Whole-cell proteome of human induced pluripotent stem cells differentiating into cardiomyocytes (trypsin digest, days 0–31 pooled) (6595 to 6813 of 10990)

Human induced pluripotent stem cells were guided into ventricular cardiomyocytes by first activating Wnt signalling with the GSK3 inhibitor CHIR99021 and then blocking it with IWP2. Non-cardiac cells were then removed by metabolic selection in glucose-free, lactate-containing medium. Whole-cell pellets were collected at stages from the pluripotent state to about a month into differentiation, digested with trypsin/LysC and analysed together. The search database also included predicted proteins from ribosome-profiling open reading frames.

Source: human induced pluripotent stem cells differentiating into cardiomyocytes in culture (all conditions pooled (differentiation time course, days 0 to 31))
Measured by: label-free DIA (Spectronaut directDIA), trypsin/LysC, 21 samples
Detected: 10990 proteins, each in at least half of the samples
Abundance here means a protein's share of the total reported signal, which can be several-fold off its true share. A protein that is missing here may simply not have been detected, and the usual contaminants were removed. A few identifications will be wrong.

6595. SAPCD2 Suppressor APC domain-containing protein 2 — 8.8 ppm
6596. JUND Transcription factor JunD — 8.8 ppm
6597. C6orf47 Uncharacterized protein C6orf47 — 8.8 ppm
6598. H1-6 Histone H1t — 8.8 ppm
6599. WEE1 Wee1-like protein kinase — 8.7 ppm
6600. TFPT TCF3 fusion partner — 8.7 ppm
6601. HABP2 Factor VII-activating protease — 8.7 ppm
6602. NEIL2 Endonuclease 8-like 2 — 8.7 ppm
6603. CSPG4 Chondroitin sulfate proteoglycan 4 — 8.7 ppm
6604. KLHL14 Kelch-like protein 14 — 8.7 ppm
6605. TCF7L2 Transcription factor 7-like 2 — 8.7 ppm
6606. CCN2 CCN family member 2 — 8.7 ppm
6607. RAD51 DNA repair protein RAD51 homolog 1 — 8.7 ppm
6608. ZFYVE1 Zinc finger FYVE domain-containing protein 1 — 8.7 ppm
6609. TANC2 Tetratricopeptide repeat, ankyrin repeat and coiled-coil containing 2 — 8.7 ppm
6610. EHBP1 EH domain-binding protein 1 — 8.7 ppm
6611. WASF3 Actin-binding protein WASF3 — 8.7 ppm
6612. TCF4 Transcription factor 4 — 8.7 ppm
6613. REEP4 Receptor expression-enhancing protein 4 — 8.7 ppm
6614. CCDC8 Coiled-coil domain containing 8 — 8.7 ppm
6615. STON2 Stonin-2 — 8.7 ppm
6616. S100A4 Protein S100-A4 — 8.7 ppm
6617. DCAF5 DDB1- and CUL4-associated factor 5 — 8.7 ppm
6618. IGSF1 Immunoglobulin superfamily member 1 — 8.7 ppm
6619. ATR Serine/threonine-protein kinase ATR — 8.7 ppm
6620. CLN6 Ceroid-lipofuscinosis neuronal protein 6 — 8.6 ppm
6621. SAP30L Histone deacetylase complex subunit SAP30L — 8.6 ppm
6622. DOCK4 Dedicator of cytokinesis protein 4 — 8.6 ppm
6623. BLOC1S4 Biogenesis of lysosome-related organelles complex 1 subunit 4 — 8.6 ppm
6624. RHBDF2 Inactive rhomboid protein 2 — 8.6 ppm
6625. TMEM9B Transmembrane protein 9B — 8.6 ppm
6626. EFR3B Protein EFR3 homolog B — 8.6 ppm
6627. FAM83D Protein FAM83D — 8.6 ppm
6628. GTF2IRD1 General transcription factor II-I repeat domain-containing protein 1 — 8.6 ppm
6629. MXI1 Max-interacting protein 1 — 8.6 ppm
6630. PIAS3 E3 SUMO-protein ligase PIAS3 — 8.6 ppm
6631. FMNL1 Formin like 1 — 8.6 ppm, detected in 19 of 21
6632. TNC Tenascin — 8.6 ppm, detected in 16 of 21
6633. RB1CC1 RB1-inducible coiled-coil protein 1 — 8.6 ppm
6634. FOXJ3 Forkhead box protein J3 — 8.6 ppm
6635. SKIDA1 SKI/DACH domain-containing protein 1 — 8.6 ppm
6636. CEP192 Centrosomal protein of 192 kDa — 8.6 ppm
6637. AGAP1 Arf-GAP with GTPase, ANK repeat and PH domain-containing protein 1 — 8.6 ppm
6638. AGPAT3 1-acyl-sn-glycerol-3-phosphate acyltransferase gamma — 8.6 ppm
6639. CTTNBP2 Cortactin-binding protein 2 — 8.6 ppm
6640. ZNF667 Zinc finger protein 667 — 8.6 ppm
6641. PCNT Pericentrin — 8.6 ppm
6642. NXT2 NTF2-related export protein 2 — 8.6 ppm
6643. CEP55 Centrosomal protein of 55 kDa — 8.6 ppm
6644. SLC49A4 Solute carrier family 49 member 4 — 8.6 ppm
6645. MIXL1 Homeobox protein MIXL1 — 8.6 ppm, detected in 17 of 21
6646. ARHGAP32 Rho GTPase-activating protein 32 — 8.6 ppm
6647. SMARCA2 SWI/SNF related BAF chromatin remodeling complex subunit ATPase 2 — 8.6 ppm
6648. DESI1 Desumoylating isopeptidase 1 — 8.6 ppm
6649. DNMBP Dynamin-binding protein — 8.6 ppm
6650. CHURC1-FNTB Protein farnesyltransferase subunit beta — 8.5 ppm
6651. WASF1 Actin-binding protein WASF1 — 8.5 ppm
6652. VPS50 Syndetin — 8.5 ppm
6653. RCCD1 RCC1 domain-containing protein 1 — 8.5 ppm
6654. SELENOO Protein adenylyltransferase SelO, mitochondrial — 8.5 ppm
6655. STX10 Syntaxin 10 — 8.5 ppm
6656. ARHGAP19 Rho GTPase-activating protein 19 — 8.5 ppm
6657. PIK3CA Phosphatidylinositol 4,5-bisphosphate 3-kinase catalytic subunit alpha isoform — 8.5 ppm
6658. CNST Consortin — 8.5 ppm
6659. CORO1A Coronin-1A — 8.5 ppm
6660. NEK7 Serine/threonine-protein kinase Nek7 — 8.5 ppm
6661. FAM193A — 8.5 ppm
6662. DNAAF2 Protein kintoun — 8.5 ppm
6663. BCAR1 Breast cancer anti-estrogen resistance protein 1 — 8.5 ppm
6664. EFNA5 Ephrin-A5 — 8.5 ppm
6665. SUV39H2 Histone-lysine N-methyltransferase SUV39H2 — 8.5 ppm
6666. TJP3 Tight junction protein ZO-3 — 8.5 ppm
6667. SLIT3 Slit homolog 3 protein — 8.5 ppm
6668. ELF1 ETS-related transcription factor Elf-1 — 8.5 ppm
6669. RNF41 E3 ubiquitin-protein ligase NRDP1 — 8.5 ppm
6670. SNX15 Sorting nexin-15 — 8.5 ppm
6671. CRIPT Cysteine-rich PDZ-binding protein — 8.5 ppm
6672. SIX6 Homeobox protein SIX6 — 8.4 ppm, detected in 17 of 21
6673. ANKRD13A Ankyrin repeat domain-containing protein 13A — 8.4 ppm
6674. ESRRG Estrogen-related receptor gamma — 8.4 ppm
6675. SACS Sacsin — 8.4 ppm
6676. KAT5 Histone acetyltransferase KAT5 — 8.4 ppm
6677. IDUA Alpha-L-iduronidase — 8.4 ppm
6678. ORMDL3 ORM1-like protein 3 — 8.4 ppm
6679. AP5B1 AP-5 complex subunit beta-1 — 8.4 ppm
6680. SOD3 Extracellular superoxide dismutase [Cu-Zn] — 8.4 ppm
6681. SOX13 Transcription factor SOX-13 — 8.4 ppm
6682. ENST00000419025_3 — 8.4 ppm
6683. IFT20 Intraflagellar transport protein 20 homolog — 8.4 ppm
6684. PTK2B Protein-tyrosine kinase 2-beta — 8.4 ppm
6685. CASP8 Caspase-8 — 8.4 ppm
6686. SPRYD7 SPRY domain-containing protein 7 — 8.4 ppm
6687. RNF7 RING-box protein 2 — 8.4 ppm
6688. SPR Sepiapterin reductase — 8.4 ppm
6689. FAM114A1 Protein NOXP20 — 8.4 ppm
6690. B3GNT2 N-acetyllactosaminide beta-1,3-N-acetylglucosaminyltransferase 2 — 8.4 ppm
6691. CST3 Cystatin-C — 8.4 ppm
6692. ATG4C Cysteine protease ATG4C — 8.4 ppm
6693. ST7 Suppression of tumorigenicity 7 — 8.4 ppm
6694. UBE2F NEDD8-conjugating enzyme UBE2F — 8.4 ppm
6695. DAB2 Disabled homolog 2 — 8.4 ppm
6696. CACUL1 CDK2-associated and cullin domain-containing protein 1 — 8.4 ppm
6697. BRMS1 Breast cancer metastasis-suppressor 1 — 8.4 ppm
6698. TCEA3 Transcription elongation factor A protein 3 — 8.4 ppm, detected in 17 of 21
6699. ERO1B ERO1-like protein beta — 8.4 ppm
6700. DVL1 Segment polarity protein dishevelled homolog DVL-1 — 8.3 ppm
6701. GZF1 GDNF-inducible zinc finger protein 1 — 8.3 ppm
6702. DCAF16 DDB1- and CUL4-associated factor 16 — 8.3 ppm
6703. TNNI3 Troponin I, cardiac muscle — 8.3 ppm, detected in 11 of 21
6704. ST3GAL1 CMP-N-acetylneuraminate-beta-galactosamide-alpha-2,3-sialyltransferase 1 — 8.3 ppm
6705. PPP1R12B Protein phosphatase 1 regulatory subunit 12B — 8.3 ppm
6706. TCAF2 TRPM8 channel-associated factor 2 — 8.3 ppm
6707. AMOTL1 Angiomotin-like protein 1 — 8.3 ppm
6708. CYBC1 Cytochrome b-245 chaperone 1 — 8.3 ppm
6709. FBXO28 F-box only protein 28 — 8.3 ppm
6710. EFNA1 Ephrin-A1 — 8.3 ppm
6711. PPM1L Protein phosphatase 1L — 8.3 ppm
6712. TMT1B Thiol S-methyltransferase TMT1B — 8.3 ppm
6713. E2F5 E2F transcription factor 5 — 8.3 ppm, detected in 20 of 21
6714. APPL2 DCC-interacting protein 13-beta — 8.3 ppm
6715. CTDSP1 Carboxy-terminal domain RNA polymerase II polypeptide A small phosphatase 1 — 8.3 ppm
6716. ABCG1 ATP-binding cassette sub-family G member 1 — 8.3 ppm, detected in 20 of 21
6717. NUB1 NEDD8 ultimate buster 1 — 8.3 ppm
6718. ANO5 Anoctamin — 8.3 ppm
6719. UBE2Q1 Ubiquitin-conjugating enzyme E2 Q1 — 8.3 ppm
6720. PAFAH2 Platelet-activating factor acetylhydrolase 2, cytoplasmic — 8.3 ppm
6721. MVP Major vault protein — 8.3 ppm, detected in 14 of 21
6722. VAMP5 Vesicle-associated membrane protein 5 — 8.3 ppm
6723. C2CD2 C2 domain-containing protein 2 — 8.3 ppm
6724. UPRT Uracil phosphoribosyltransferase homolog — 8.3 ppm
6725. SUPT3H Transcription initiation protein SPT3 homolog — 8.3 ppm
6726. CDK10 Cyclin-dependent kinase 10 — 8.3 ppm
6727. GSTM3 Glutathione S-transferase Mu 3 — 8.2 ppm
6728. ARHGAP39 Rho GTPase-activating protein 39 — 8.2 ppm
6729. ARHGEF17 Rho guanine nucleotide exchange factor 17 — 8.2 ppm
6730. ERCC5 DNA excision repair protein ERCC-5 — 8.2 ppm
6731. UNK RING finger protein unkempt homolog — 8.2 ppm
6732. LRRN1 Leucine-rich repeat neuronal protein 1 — 8.2 ppm, detected in 20 of 21
6733. SNX25 Sorting nexin 25 — 8.2 ppm
6734. CDC37L1 Hsp90 co-chaperone Cdc37-like 1 — 8.2 ppm
6735. JRK Jerky protein homolog — 8.2 ppm
6736. STARD10 START domain-containing protein 10 — 8.2 ppm
6737. HECTD4 HECT domain E3 ubiquitin protein ligase 4 — 8.2 ppm
6738. PFKFB3 6-phosphofructo-2-kinase/fructose-2,6-bisphosphatase 3 — 8.2 ppm
6739. GRB10 Growth factor receptor-bound protein 10 — 8.2 ppm
6740. TTC21B Tetratricopeptide repeat protein 21B — 8.2 ppm
6741. NUDT15 Nucleotide triphosphate diphosphatase NUDT15 — 8.2 ppm
6742. ITGB4 Integrin beta-4 — 8.2 ppm
6743. ST3GAL6 Type 2 lactosamine alpha-2,3-sialyltransferase — 8.2 ppm
6744. CD55 Complement decay-accelerating factor — 8.2 ppm
6745. ATXN7 Ataxin-7 — 8.2 ppm
6746. MAP7D3 MAP7 domain-containing protein 3 — 8.2 ppm
6747. TAFA4 Chemokine-like protein TAFA-4 — 8.2 ppm
6748. ZDHHC2 Palmitoyltransferase ZDHHC2 — 8.2 ppm
6749. PHF12 PHD finger protein 12 — 8.2 ppm
6750. ITM2A Integral membrane protein 2A — 8.2 ppm
6751. PI4K2B Phosphatidylinositol 4-kinase type 2-beta — 8.2 ppm
6752. TOR2A Torsin-2A — 8.2 ppm
6753. HMGN2 Non-histone chromosomal protein HMG-17 — 8.2 ppm
6754. TFPI Tissue factor pathway inhibitor — 8.2 ppm
6755. ASXL2 Putative Polycomb group protein ASXL2 — 8.2 ppm
6756. MAFG Transcription factor MafG — 8.2 ppm
6757. PKDCC Extracellular tyrosine-protein kinase PKDCC — 8.2 ppm
6758. MSTRG.3758.2_10 — 8.2 ppm, detected in 15 of 21
6759. DENND6A Protein DENND6A — 8.2 ppm
6760. CLASRP CLK4-associating serine/arginine rich protein — 8.2 ppm
6761. ZC3HAV1L Zinc finger CCCH-type antiviral protein 1-like — 8.2 ppm
6762. GNE Bifunctional UDP-N-acetylglucosamine 2-epimerase/N-acetylmannosamine kinase — 8.2 ppm
6763. ZBTB4 Zinc finger and BTB domain-containing protein 4 — 8.1 ppm
6764. DEF6 Differentially expressed in FDCP 6 homolog — 8.1 ppm
6765. HUS1 Checkpoint protein HUS1 — 8.1 ppm
6766. MTCL1 Microtubule crosslinking factor 1 — 8.1 ppm, detected in 20 of 21
6767. TSEN15 tRNA-splicing endonuclease subunit Sen15 — 8.1 ppm
6768. ECHDC2 Enoyl-CoA hydratase domain-containing protein 2, mitochondrial — 8.1 ppm
6769. SPATA33 Spermatogenesis-associated protein 33 — 8.1 ppm
6770. ZDHHC17 Palmitoyltransferase ZDHHC17 — 8.1 ppm
6771. SS18L2 SS18-like protein 2 — 8.1 ppm
6772. MSTRG.541.2_1 — 8.1 ppm
6773. FAM222B Protein FAM222B — 8.1 ppm
6774. CCDC69 Coiled-coil domain-containing protein 69 — 8.1 ppm, detected in 20 of 21
6775. ADGRD1 Adhesion G-protein coupled receptor D1 — 8.1 ppm
6776. MED21 Mediator of RNA polymerase II transcription subunit 21 — 8.1 ppm
6777. EPM2A Laforin — 8.1 ppm
6778. EML1 Echinoderm microtubule-associated protein-like 1 — 8.1 ppm
6779. USP6NL USP6 N-terminal-like protein — 8.1 ppm
6780. OIP5 Protein Mis18-beta — 8.1 ppm, detected in 19 of 21
6781. MBD4 Methyl-CpG-binding domain protein 4 — 8.1 ppm
6782. FCSK L-fucose kinase — 8.1 ppm
6783. FEZ2 Fasciculation and elongation protein zeta-2 — 8.1 ppm
6784. TBC1D1 TBC1 domain family member 1 — 8.1 ppm
6785. ZKSCAN8 Zinc finger protein with KRAB and SCAN domains 8 — 8.1 ppm
6786. SYT1 Synaptotagmin-1 — 8.1 ppm
6787. TRIO Triple functional domain protein — 8.1 ppm
6788. SMAP2 Stromal membrane-associated protein 2 — 8.1 ppm
6789. SEZ6L2 Seizure 6-like protein 2 — 8.1 ppm
6790. CACNB1 Voltage-dependent L-type calcium channel subunit beta-1 — 8.1 ppm, detected in 20 of 21
6791. ATG16L1 Autophagy-related protein 16-1 — 8.1 ppm
6792. ENST00000555028_14 — 8.1 ppm
6793. KSR1 Kinase suppressor of Ras 1 — 8.1 ppm
6794. RCSD1 CapZ-interacting protein — 8.1 ppm, detected in 20 of 21
6795. CTBS Di-N-acetylchitobiase — 8.1 ppm
6796. MSTRG.227.6_1 — 8.1 ppm
6797. ILRUN Protein ILRUN — 8 ppm
6798. CRIP1 Cysteine-rich protein 1 — 8 ppm
6799. RPGRIP1L Protein fantom — 8 ppm
6800. PHF20 PHD finger protein 20 — 8 ppm
6801. CHD6 Chromodomain-helicase-DNA-binding protein 6 — 8 ppm
6802. POLR3K DNA-directed RNA polymerase III subunit RPC10 — 8 ppm
6803. CDC42EP1 Cdc42 effector protein 1 — 8 ppm
6804. TARBP1 tRNA (guanosine(18)-2'-O)-methyltransferase TARBP1 — 8 ppm
6805. GPBP1 Vasculin — 8 ppm
6806. ARHGEF18 Rho guanine nucleotide exchange factor 18 — 8 ppm
6807. SLX4 Structure-specific endonuclease subunit SLX4 — 8 ppm
6808. STIM2 Stromal interaction molecule 2 — 8 ppm
6809. MSTRG.16525.6_19 — 8 ppm
6810. KIF7 Kinesin-like protein KIF7 — 8 ppm
6811. MELK Maternal embryonic leucine zipper kinase — 8 ppm
6812. MTIF3 Translation initiation factor IF-3, mitochondrial — 8 ppm
6813. RIOX2 Ribosomal oxygenase 2 — 8 ppm